Hig-anchoring scaffold protein, isoform G (Hasp), Drosophila melanogaster [B7YZX0]

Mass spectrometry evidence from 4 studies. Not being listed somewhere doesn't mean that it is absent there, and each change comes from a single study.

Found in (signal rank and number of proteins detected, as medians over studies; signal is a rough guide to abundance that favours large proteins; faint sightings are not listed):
- head: rank 1500 of 5100 (2 studies, 1400 to 1600)

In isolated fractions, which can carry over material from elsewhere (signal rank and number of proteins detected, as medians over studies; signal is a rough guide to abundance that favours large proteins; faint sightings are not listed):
- brain, mitochondria: rank 230 of 2000 (1 study)

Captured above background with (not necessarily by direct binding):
- immunoprecipitates from synaptosome preparations of adult Drosophila melanogaster heads; anti-BRP immunoprecipitation vs IgG control: 7-fold (n=4)